VDAC6 (Mitochondrial outer membrane protein porin 6), Oryza sativa

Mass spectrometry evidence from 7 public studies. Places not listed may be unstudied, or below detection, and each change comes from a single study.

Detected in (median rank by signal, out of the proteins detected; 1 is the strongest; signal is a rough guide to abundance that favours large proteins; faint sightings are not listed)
* leaf (Oryza sativa with Magnaporthe oryzae) — #640 of 2300 (1 study)
* cultured cells — #1100 of 1900 (1 study)
* shoot — #2000 of 4300 (1 study)
* shoot (Oryza sativa with Rhizoctonia solani) — #2000 of 4300 (1 study)
* leaf — #3300 of 6200 (5 studies, 840 to 4800)

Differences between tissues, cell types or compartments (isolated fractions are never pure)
* Oryza sativa; seed vs leaf: 2.7-fold lower (n=3)